# Trypanosoma cruzi galactokinase (TCDM_00228) [V5BD26]

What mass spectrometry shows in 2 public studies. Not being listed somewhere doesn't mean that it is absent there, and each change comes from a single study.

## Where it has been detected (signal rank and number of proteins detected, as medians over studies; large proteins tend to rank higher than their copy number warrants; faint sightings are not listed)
• cultured cells  no. 300 of 3400 (2 studies, 180 to 420)
• cultured cells (Trypanosoma cruzi with Rattus norvegicus)  no. 1000 of 3100 (1 study)

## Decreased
• amastigotes vs epimastigotes [Trypanosoma cruzi Sylvio X10 amastigotes purified from infected H9-C2 cardiomyocyte cultures vs Trypanosoma cruzi Sylvio X10 epimastigotes from axenic culture]: 2.6-fold (n=4)
• cell-derived trypomastigotes vs epimastigotes [Trypanosoma cruzi Sylvio X10 cell culture-derived trypomastigotes from infected H9-C2 cardiomyocyte cultures vs Trypanosoma cruzi Sylvio X10 epimastigotes from axenic culture]: 2.6-fold (n=4)